== Whole-cell proteome of wild-type Shigella flexneri M90T grown in LB broth [1-345 of 2073] ==

M90T is an invasive serotype 5a strain of Shigella flexneri, the cause of bacillary dysentery. It carries a large virulence plasmid (pINV) that encodes a type III secretion system and the effectors it injects into host cells. Here the bacteria were grown in LB broth at 37 °C to mid-exponential phase, and whole-cell lysates were analysed.

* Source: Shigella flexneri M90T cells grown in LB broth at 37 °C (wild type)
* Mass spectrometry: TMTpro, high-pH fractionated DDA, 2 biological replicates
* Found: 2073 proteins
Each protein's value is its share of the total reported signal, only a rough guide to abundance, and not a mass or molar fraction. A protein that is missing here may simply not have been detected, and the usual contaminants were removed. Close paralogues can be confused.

tuf (elongation factor Tu): 42000 ppm; ompC1 (Outer membrane porin C 1): 41000 ppm; groL (chaperonin GroEL): 21000 ppm; ompA (porin OmpA): 19000 ppm; gapA (glyceraldehyde-3-phosphate dehydrogenase): 11000 ppm; rpoC (DNA-directed RNA polymerase subunit beta'): 10000 ppm; rpsD (30S ribosomal protein S4): 10000 ppm; tsf (elongation factor Ts): 10000 ppm; rpsA (30S ribosomal protein S1): 9800 ppm; aceE (pyruvate dehydrogenase (acetyl-transferring),homodimeric type): 9400 ppm; dnaK (molecular chaperone DnaK): 8800 ppm; rplI (50S ribosomal protein L9): 8200 ppm.
fusA (elongation factor G): 7900 ppm; rpoB (DNA-directed RNA polymerase subunit beta): 7700 ppm; rplB (50S ribosomal protein L2): 7700 ppm; rplM (50S ribosomal protein L13): 7600 ppm; atpA (F0F1 ATP synthase subunit alpha): 7500 ppm; rplJ (50S ribosomal protein L10): 7300 ppm; rpsM (30S ribosomal protein S13): 7000 ppm; htpG (molecular chaperone HtpG): 6500 ppm; rplC (50S ribosomal protein L3): 6400 ppm; rpsC (30S ribosomal protein S3): 6200 ppm; rpsO (30S ribosomal protein S15): 6200 ppm; rpsE (30S ribosomal protein S5): 6000 ppm.
pflB (formate C-acetyltransferase): 5800 ppm; rplQ (50S ribosomal protein L17): 5700 ppm; aceF (pyruvate dehydrogenase complexdihydrolipoyllysine-residue acetyltransferase): 5700 ppm; rplF (50S ribosomal protein L6): 5500 ppm; clpB (ATP-dependent chaperone ClpB): 5500 ppm; EKN05_014505 (trigger factor): 5500 ppm; rplD (50S ribosomal protein L4): 5300 ppm; rpsL (30S ribosomal protein S12): 5200 ppm; rpsI (30S ribosomal protein S9): 4800 ppm; EKN05_024800 (Virulence regulon transcriptional activator VirB): 4700 ppm; rpsK (30S ribosomal protein S11): 4700 ppm; rplO (50S ribosomal protein L15): 4700 ppm.
rpsU (30S ribosomal protein S21): 4500 ppm; EKN05_020625 (uridine phosphorylase): 4500 ppm; rplT (50S ribosomal protein L20): 4300 ppm; rplK (50S ribosomal protein L11): 4300 ppm; rplL (50S ribosomal protein L7/L12): 4100 ppm; rplA (50S ribosomal protein L1): 4000 ppm; rpsF (30S ribosomal protein S6): 3900 ppm; rplR (50S ribosomal protein L18): 3900 ppm; EKN05_007420 (glutamate decarboxylase): 3800 ppm; EKN05_018980 (glutamate decarboxylase): 3800 ppm; rplU (50S ribosomal protein L21): 3800 ppm; rpsH (30S ribosomal protein S8): 3700 ppm.
rpoA (DNA-directed RNA polymerase subunit alpha): 3700 ppm; rpsJ (30S ribosomal protein S10): 3600 ppm; deoD (purine-nucleoside phosphorylase): 3600 ppm; EKN05_004025 (phosphate acetyltransferase): 3600 ppm; infB (translation initiation factor IF-2): 3500 ppm; tnaA (tryptophanase): 3300 ppm; ahpC (alkyl hydroperoxide reductase subunit C): 3300 ppm; EKN05_002415 (phosphopyruvate hydratase): 3300 ppm; EKN05_024790 (invasin IpaA): 3300 ppm; fabB (beta-ketoacyl-ACP synthase I): 3200 ppm; aspA (aspartate ammonia-lyase): 3200 ppm; EKN05_024780 (IpaC/SipC family type III secretion systemeffector): 3200 ppm.
EKN05_010420 (NADP-dependent isocitrate dehydrogenase): 3200 ppm; EKN05_012420 (DNA starvation/stationary phase protectionprotein): 3100 ppm; EKN05_024745 (type III secretion system effector inositolphosphate phosphatase): 3100 ppm; rplS (50S ribosomal protein L19): 3100 ppm; rpmB (50S ribosomal protein L28): 3100 ppm; atpD (F0F1 ATP synthase subunit beta): 3000 ppm; fbaB (class I fructose-bisphosphate aldolase): 2900 ppm; EKN05_024755 (Virulence protein IcsB): 2900 ppm; rpsG (30S ribosomal protein S7): 2900 ppm; manX (PTS mannose transporter subunit IIAB): 2800 ppm; EKN05_007600 (major outer membrane lipoprotein): 2800 ppm; rplV (50S ribosomal protein L22): 2800 ppm.
rplE (50S ribosomal protein L5): 2800 ppm; tkt (transketolase): 2800 ppm; lpdA (dihydrolipoyl dehydrogenase): 2700 ppm; EKN05_009990 (DNA-binding transcriptional regulator H-NS): 2700 ppm; ptsI (phosphoenolpyruvate-protein phosphotransferasePtsI): 2700 ppm; pnp (polyribonucleotide nucleotidyltransferase): 2700 ppm; rpoD (RNA polymerase sigma factor RpoD): 2700 ppm; deoB (phosphopentomutase): 2600 ppm; rplW (50S ribosomal protein L23): 2600 ppm; alaS (alanine--tRNA ligase): 2600 ppm; katG (catalase/peroxidase HPI): 2500 ppm; lldD (quinone-dependent L-lactate dehydrogenase): 2500 ppm.
grpE (nucleotide exchange factor GrpE): 2400 ppm; hslU (HslU--HslV peptidase ATPase subunit): 2400 ppm; adhE (bifunctional acetaldehyde-CoA/alcoholdehydrogenase): 2400 ppm; ileS (isoleucine--tRNA ligase): 2300 ppm; rplN (50S ribosomal protein L14): 2300 ppm; ompX (outer membrane protein OmpX): 2300 ppm; sipB (type III secretion system needle tip complexprotein SipB): 2300 ppm; bamA (outer membrane protein assembly factor BamA): 2200 ppm; pyrG (CTP synthase (glutamine hydrolyzing)): 2200 ppm; rpsB (30S ribosomal protein S2): 2200 ppm; EKN05_021875 (glycerol-3-phosphate dehydrogenase): 2200 ppm; fkpA (FKBP-type peptidyl-prolyl cis-trans isomerase): 2200 ppm.
acnB (bifunctional aconitate hydratase): 2200 ppm; lysS (lysine--tRNA ligase): 2200 ppm; EKN05_010045 (nitrate reductase subunit alpha): 2100 ppm; EKN05_017665 (2-iminobutanoate/2-iminopropanoate deaminase): 2100 ppm; rpsT (30S ribosomal protein S20): 2100 ppm; rpsQ (30S ribosomal protein S17): 2100 ppm; ipaD (type III secretion system needle tip complexprotein IpaD): 2000 ppm; valS (valine--tRNA ligase): 2000 ppm; thrS (threonine--tRNA ligase): 2000 ppm; leuS (leucine--tRNA ligase): 2000 ppm; EKN05_009710 (exoribonuclease II): 2000 ppm; nuoG (NADH-quinone oxidoreductase subunit NuoG): 2000 ppm.
odhB (2-oxoglutarate dehydrogenase complexdihydrolipoyllysine-residue succinyltransferase): 1900 ppm; rpmA (50S ribosomal protein L27): 1900 ppm; pheT (phenylalanine--tRNA ligase subunit beta): 1900 ppm; hupA (DNA-binding protein HU-alpha): 1900 ppm; pykF (pyruvate kinase PykF): 1900 ppm; EKN05_004030 (acetate kinase): 1800 ppm; rplX (50S ribosomal protein L24): 1800 ppm; glyS (glycine--tRNA ligase subunit beta): 1800 ppm; sucC (ADP-forming succinate--CoA ligase subunit beta): 1800 ppm; sodB (superoxide dismutase): 1800 ppm; metK (methionine adenosyltransferase): 1800 ppm; ftsH (ATP-dependent zinc metalloprotease FtsH): 1700 ppm.
stpA (DNA-binding protein StpA): 1700 ppm; EKN05_023710 (hypothetical protein): 1700 ppm; guaA (glutamine-hydrolyzing GMP synthase): 1700 ppm; EKN05_024840 (hypothetical protein): 1700 ppm; aspS (aspartate--tRNA ligase): 1600 ppm; cysK (cysteine synthase A): 1600 ppm; pfkA (6-phosphofructokinase): 1600 ppm; rho (transcription termination factor Rho): 1600 ppm; nrdA (ribonucleoside-diphosphate reductase subunitalpha): 1600 ppm; sucD (succinate--CoA ligase subunit alpha): 1600 ppm; EKN05_024500 (autotransporter outer membrane beta-barreldomain-containing protein): 1600 ppm; EKN05_014490 (endopeptidase La): 1600 ppm.
degP (serine endoprotease DegP): 1600 ppm; rplY (50S ribosomal protein L25): 1600 ppm; efp (elongation factor P): 1600 ppm; ppsA (phosphoenolpyruvate synthase): 1600 ppm; EKN05_022185 (nitrite reductase large subunit): 1600 ppm; grcA (autonomous glycyl radical cofactor GrcA): 1600 ppm; EKN05_010800 (ribonuclease E): 1600 ppm; sodA (superoxide dismutase): 1600 ppm; cdd (cytidine deaminase): 1500 ppm; EKN05_019875 (DNA gyrase subunit B): 1500 ppm; zwf (glucose-6-phosphate dehydrogenase): 1500 ppm; deoC (deoxyribose-phosphate aldolase): 1500 ppm.
groES (co-chaperone GroES): 1400 ppm; rpsS (30S ribosomal protein S19): 1400 ppm; rapA (RNA polymerase-associated protein RapA): 1400 ppm; fhuA (ferrichrome porin FhuA): 1400 ppm; secD (protein translocase subunit SecD): 1400 ppm; osmY (molecular chaperone OsmY): 1400 ppm; tal (transaldolase): 1400 ppm; EKN05_021980 (RNA-binding transcriptional accessory protein): 1400 ppm; serS (serine--tRNA ligase): 1400 ppm; fabI (enoyl-ACP reductase FabI): 1400 ppm; EKN05_000830 (phosphoglycerate kinase): 1400 ppm; slyB (outer membrane lipoprotein SlyB): 1400 ppm.
cspE (transcription antiterminator/RNA stabilityregulator CspE): 1400 ppm; gpmA (2,3-diphosphoglycerate-dependent phosphoglyceratemutase): 1300 ppm; rpsR (30S ribosomal protein S18): 1300 ppm; nuoF (NADH-quinone oxidoreductase subunit NuoF): 1300 ppm; atpG (F0F1 ATP synthase subunit gamma): 1300 ppm; EKN05_004340 (DNA gyrase subunit A): 1300 ppm; skp (molecular chaperone Skp): 1300 ppm; dapD (2,3,4,5-tetrahydropyridine-2,6-dicarboxylateN-succinyltransferase): 1300 ppm; topA (type I DNA topoisomerase): 1300 ppm; sspA (stringent starvation protein A): 1300 ppm; hflK (FtsH protease activity modulator HflK): 1300 ppm; nusA (transcription termination/antitermination proteinNusA): 1300 ppm.
ilvC (ketol-acid reductoisomerase): 1300 ppm; EKN05_002815 (serine hydroxymethyltransferase): 1300 ppm; EKN05_024715 (EscJ/YscJ/HrcJ family type III secretion innermembrane ring protein): 1300 ppm; rfaD (ADP-glyceromanno-heptose 6-epimerase): 1300 ppm; pepB (aminopeptidase PepB): 1200 ppm; dnaJ (molecular chaperone DnaJ): 1200 ppm; suhB (inositol-1-monophosphatase): 1200 ppm; asnS (asparagine--tRNA ligase): 1200 ppm; typA (ribosome-dependent GTPase TypA): 1200 ppm; acnA (aconitate hydratase AcnA): 1200 ppm; EKN05_017970 (glucose-6-phosphate isomerase): 1200 ppm; sepA (serine protease autotransporter toxin SepA): 1200 ppm.
gndA (NADP-dependent phosphogluconate dehydrogenase): 1200 ppm; sdhA (succinate dehydrogenase flavoprotein subunit): 1200 ppm; cspA (RNA chaperone/antiterminator CspA): 1200 ppm; EKN05_018075 (CsbD family protein): 1200 ppm; EKN05_015895 (ribosome recycling factor): 1200 ppm; EKN05_024670 (surface presentation of antigens protein SpaK): 1200 ppm; potD (spermidine/putrescine ABC transportersubstrate-binding protein PotD): 1200 ppm; surA (peptidylprolyl isomerase SurA): 1100 ppm; accB (acetyl-CoA carboxylase biotin carboxyl carrierprotein): 1100 ppm; hflC (protease modulator HflC): 1100 ppm; EKN05_024765 (protein IpgB): 1100 ppm; proS (proline--tRNA ligase): 1100 ppm.
EKN05_006745 (KHG/KDPG aldolase): 1100 ppm; kbl (glycine C-acetyltransferase): 1100 ppm; hisS (histidine--tRNA ligase): 1100 ppm; pepN (aminopeptidase N): 1100 ppm; EKN05_017200 (ribonuclease R): 1100 ppm; tdcE (2-ketobutyrate formate-lyase/pyruvateformate-lyase): 1100 ppm; EKN05_014310 (adenylate kinase): 1100 ppm; gltA (citrate (Si)-synthase): 1100 ppm; sucA (2-oxoglutarate dehydrogenase E1 component): 1100 ppm; metG (methionine--tRNA ligase): 1100 ppm; glpQ (glycerophosphodiester phosphodiesterase): 1100 ppm; ompF (Outer membrane porin F): 1100 ppm.
EKN05_002920 (IscS subfamily cysteine desulfurase): 1100 ppm; ettA (energy-dependent translational throttle proteinEttA): 1100 ppm; rpsP (30S ribosomal protein S16): 1000 ppm; frdA (fumarate reductase (quinol) flavoprotein subunit): 1000 ppm; secA (preprotein translocase subunit SecA): 1000 ppm; mlaC (phospholipid-binding protein MlaC): 1000 ppm; ftsZ (cell division protein FtsZ): 1000 ppm; gcvP (aminomethyl-transferring glycine dehydrogenase): 1000 ppm; EKN05_003280 (NADP-dependent oxaloacetate-decarboxylatingmalate dehydrogenase): 1000 ppm; fabG (3-oxoacyl-ACP reductase FabG): 1000 ppm; lrp (leucine-responsive transcriptional regulator Lrp): 1000 ppm; guaB (IMP dehydrogenase): 1000 ppm.
tpiA (triose-phosphate isomerase): 1000 ppm; tolC (outer membrane channel protein TolC): 990 ppm; EKN05_023110 (DEAD/DEAH family ATP-dependent RNA helicase): 990 ppm; EKN05_024680 (YopN family type III secretion system gatekeepersubunit): 980 ppm; EKN05_006670 (YebC/PmpR family DNA-binding transcriptionalregulator): 980 ppm; miaB (tRNA (N6-isopentenyladenosine(37)-C2)-methylthiotransferase MiaB): 980 ppm; prfB (peptide chain release factor 2): 980 ppm; ppiD (peptidylprolyl isomerase): 970 ppm; mukB (chromosome partition protein MukB): 970 ppm; EKN05_004075 (NADH-quinone oxidoreductase subunit B): 970 ppm; EKN05_014500 (streptothricin N-acetyltransferase): 970 ppm; accA (acetyl-CoA carboxylase carboxyl transferasesubunit alpha): 950 ppm.
nuoC (NADH-quinone oxidoreductase subunit C/D): 950 ppm; ahpF (alkyl hydroperoxide reductase subunit F): 950 ppm; hupB (DNA-binding protein HU-beta): 950 ppm; hldE (bifunctionalD-glycero-beta-D-manno-heptose-7-phosphate): 940 ppm; wrbA (NAD(P)H:quinone oxidoreductase): 940 ppm; EKN05_017575 (inorganic diphosphatase): 930 ppm; EKN05_011930 (hydrolase): 910 ppm; trxB (thioredoxin-disulfide reductase): 910 ppm; glnS (glutamine--tRNA ligase): 900 ppm; glmS (glutamine--fructose-6-phosphate transaminase(isomerizing)): 900 ppm; acpP (acyl carrier protein): 890 ppm; accC (acetyl-CoA carboxylase biotin carboxylasesubunit): 890 ppm.
rfbB (dTDP-glucose 4,6-dehydratase): 880 ppm; EKN05_000850 (oxidative stress defense protein): 880 ppm; mdh (malate dehydrogenase): 880 ppm; EKN05_001420 (signal recognition particle protein): 870 ppm; arcA (two-component system response regulator ArcA): 870 ppm; EKN05_003090 (uracil phosphoribosyltransferase): 870 ppm; bamB (outer membrane protein assembly factor BamB): 860 ppm; menB (1,4-dihydroxy-2-naphthoyl-CoA synthase): 860 ppm; EKN05_011715 (aspartate/tyrosine/aromatic aminotransferase): 860 ppm; cydA (cytochrome bd-I ubiquinol oxidase subunit CydA): 860 ppm; argS (arginine--tRNA ligase): 850 ppm; rpsN (30S ribosomal protein S14): 850 ppm.
EKN05_024505 (cysteine protease): 850 ppm; EKN05_019490 (YicC family protein): 850 ppm; EKN05_024685 (EscC/YscC/HrcC family type III secretion systemouter membrane ring protein): 840 ppm; EKN05_013130 (PhoH family protein): 840 ppm; clpA (ATP-dependent Clp protease ATP-binding subunitClpA): 840 ppm; nusG (transcription termination/antitermination proteinNusG): 820 ppm; purA (adenylosuccinate synthase): 820 ppm; maoP (macrodomain Ori organization protein MaoP): 820 ppm; icsP (omptin family outer membrane protease IcsP): 810 ppm; rpmE (50S ribosomal protein L31): 810 ppm; EKN05_023905 (hypothetical protein): 800 ppm; EKN05_014615 (YajQ family cyclic di-GMP-binding protein): 780 ppm.
fbaA (class II fructose-bisphosphate aldolase): 780 ppm; ppiB (peptidylprolyl isomerase B): 780 ppm; dapA (4-hydroxy-tetrahydrodipicolinate synthase): 770 ppm; EKN05_009095 (PTS mannose transporter subunit IID): 770 ppm; yajC (preprotein translocase subunit YajC): 770 ppm; rluB (23S rRNA pseudouridine(2605) synthase RluB): 770 ppm; ispG (flavodoxin-dependent(E)-4-hydroxy-3-methylbut-2-enyl-diphosphate synthase): 770 ppm; EKN05_001340 (L-serine ammonia-lyase): 760 ppm; rpiA (ribose-5-phosphate isomerase RpiA): 760 ppm; pepA (leucyl aminopeptidase): 760 ppm; luxS (S-ribosylhomocysteine lyase): 750 ppm; EKN05_010145 (ribose-phosphate pyrophosphokinase): 750 ppm.
minD (septum site-determining protein MinD): 750 ppm; nusB (transcription antitermination factor NusB): 740 ppm; lepA (elongation factor 4): 740 ppm; narH (nitrate reductase subunit beta): 740 ppm; greA (transcription elongation factor GreA): 740 ppm; rfbC (dTDP-4-dehydrorhamnose 3,5-epimerase): 740 ppm; rpmH (50S ribosomal protein L34): 730 ppm; gltX (glutamate--tRNA ligase): 730 ppm; accD (acetyl-CoA carboxylase, carboxyltransferasesubunit beta): 730 ppm; bamC (outer membrane protein assembly factor BamC): 720 ppm; tcyJ (cystine ABC transporter substrate-bindingprotein): 720 ppm; cysS (cysteine--tRNA ligase): 710 ppm.
crp (cAMP-activated global transcriptional regulatorCRP): 710 ppm; hslV (ATP-dependent protease subunit HslV): 700 ppm; pheS (phenylalanine--tRNA ligase subunit alpha): 700 ppm; polA (DNA polymerase I): 690 ppm; EKN05_024650 (surface presentation of antigens protein SpaO): 690 ppm; EKN05_011840 (30S ribosomal protein S12 methylthiotransferaseaccessory protein YcaO): 690 ppm; EKN05_012140 (arginine ABC transporter substrate-bindingprotein): 690 ppm; EKN05_019670 (TonB-dependent receptor): 690 ppm; glmM (phosphoglucosamine mutase): 680 ppm; glyQ (glycine--tRNA ligase subunit alpha): 680 ppm; der (ribosome biogenesis GTPase Der): 680 ppm; tolB (Tol-Pal system protein TolB): 680 ppm.
EKN05_023925 (hypothetical protein): 670 ppm; osmE (osmotically-inducible lipoprotein OsmE): 670 ppm; proQ (RNA chaperone ProQ): 670 ppm; EKN05_017605 (class 1 fructose-bisphosphatase): 660 ppm; murA (UDP-N-acetylglucosamine1-carboxyvinyltransferase): 650 ppm; EKN05_024675 (EscV/YscV/HrcV family type III secretion systemexport apparatus protein): 650 ppm; ompR (DNA-binding dual transcriptional regulator OmpR): 640 ppm; EKN05_013255 (alpha-D-glucose phosphate-specificphosphoglucomutase): 640 ppm; EKN05_014280 (bifunctional UDP-sugar hydrolase/5'-nucleotidase): 640 ppm; lptD (LPS assembly protein LptD): 640 ppm; EKN05_014495 (ATP-dependent Clp protease ATP-binding subunitClpX): 630 ppm; purB (adenylosuccinate lyase): 630 ppm.
hrpA (ATP-dependent RNA helicase HrpA): 630 ppm; gpmM (2,3-bisphosphoglycerate-independentphosphoglycerate mutase): 630 ppm; nadE (ammonia-dependent NAD(+) synthetase): 620 ppm; ychF (redox-regulated ATPase YchF): 620 ppm; recA (recombinase RecA): 620 ppm; bamD (outer membrane protein assembly factor BamD): 610 ppm; pal (peptidoglycan-associated lipoprotein Pal): 610 ppm; atpH (F0F1 ATP synthase subunit delta): 610 ppm; glnH (glutamine ABC transporter substrate-bindingprotein GlnH): 610 ppm; carB (carbamoyl-phosphate synthase large subunit): 600 ppm; deoA (thymidine phosphorylase): 600 ppm; EKN05_004040 (YfbU family protein): 600 ppm.
EKN05_007975 (fumarate hydratase): 600 ppm; malP (maltodextrin phosphorylase): 600 ppm; osmC (peroxiredoxin OsmC): 590 ppm; EKN05_024725 (type III secretion system needle complex protein): 590 ppm; EKN05_004640 (fused PTS fructose transporter subunit IIA/HPrprotein): 590 ppm; poxB (ubiquinone-dependent pyruvate dehydrogenase): 590 ppm; EKN05_003180 (thioredoxin-dependent thiol peroxidase): 590 ppm; EKN05_023845 (ParB/RepB/Spo0J family partition protein): 590 ppm; atpE (F0F1 ATP synthase subunit C): 580 ppm; EKN05_010650 (transcription-repair coupling factor): 580 ppm; ppnN (nucleotide 5'-monophosphate nucleosidase): 580 ppm; ppiA (peptidylprolyl isomerase A): 570 ppm.
glpA (anaerobic glycerol-3-phosphate dehydrogenasesubunit A): 570 ppm; serC (3-phosphoserine/phosphohydroxythreoninetransaminase): 570 ppm; EKN05_009160 (carboxy terminal-processing peptidase): 570 ppm; kdsA (3-deoxy-8-phosphooctulonate synthase): 560 ppm; grxC (glutaredoxin 3): 550 ppm; infA (translation initiation factor IF-1): 550 ppm; EKN05_017495 (FKBP-type peptidyl-prolyl cis-trans isomerase): 550 ppm; hemY (protoheme IX biogenesis protein HemY): 550 ppm; raiA (ribosome-associated translation inhibitor RaiA): 540 ppm.

Values are each protein's share of the total measured protein signal. Translation elongation factors, ribosomal proteins, RNA polymerase, the GroEL and DnaK chaperones and the outer membrane porins OmpC and OmpA lead the list, as expected for an actively growing enterobacterium. VirB, the plasmid-encoded activator of the invasion genes, also ranks high, as do the two glutamate decarboxylases of the acid-resistance system.